== Tinag, Tubulo-interstitial nephritis antigen, Mus musculus [Q9WUR0] ==

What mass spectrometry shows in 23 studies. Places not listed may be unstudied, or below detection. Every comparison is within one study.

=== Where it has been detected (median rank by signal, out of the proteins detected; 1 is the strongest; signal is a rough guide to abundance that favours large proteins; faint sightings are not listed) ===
kidney [no. 550 of 6200 (10 studies, middle half 340 to 1600)]
kidney glomerulus [no. 740 of 8800 (1 study)]
kidney tubules [no. 630 of 6100 (2 studies, 540 to 720)]
glomeruli [no. 840 of 9700 (1 study)]
glomerulus [no. 940 of 7400 (2 studies, 48 to 1800)]
kidney cortex [no. 580 of 1800 (1 study)]
abscess interface (Mus musculus with Staphylococcus aureus) [no. 650 of 2200 (1 study)]
kidney abscess (Mus musculus with Staphylococcus aureus) [no. 1100 of 2100 (1 study)]
podocytes [no. 2400 of 7400 (1 study)]
lung [no. 3100 of 7000 (5 studies, 910 to 5600)]
intestine [no. 4200 of 7600 (3 studies, 1800 to 4500)]
small intestine [no. 3600 of 5200 (1 study)]
ileum [no. 3900 of 6100 (1 study)]

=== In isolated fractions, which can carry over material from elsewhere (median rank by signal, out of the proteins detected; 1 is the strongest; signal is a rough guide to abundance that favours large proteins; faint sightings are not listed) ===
kidney, decellularized extracellular matrix [no. 2 of 110 (1 study)]
kidney, nuclear extract [no. 380 of 7200 (1 study)]

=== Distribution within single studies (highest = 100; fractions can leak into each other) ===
kidney 100, brain 6, liver 5
kidney 100, liver 17, brain 12
kidney 100, lung 8, small intestine 8, large intestine 2

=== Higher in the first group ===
treated vs untreated, in distal colon of mice: 1.9-fold (n=8)

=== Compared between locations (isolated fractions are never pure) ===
abscess interface vs cortex, 10 days post infection, in Mus musculus: quantified only in Cortex 10 dpi (n=2)
kidney vs brain, in Mus musculus: 16-fold higher (n=2)
kidney vs brain, in Mus musculus: 7.9-fold higher (n=2)
kidney vs liver, ZT7, in Mus musculus nuclear extract: quantified only in Kidney ZT7 (n=3)
abscess vs cortex, 10 days post infection, in Mus musculus: quantified only in Cortex 10 dpi (n=2)
lung vs liver, ZT7, in Mus musculus nuclear extract: quantified only in Lung ZT7 (n=3)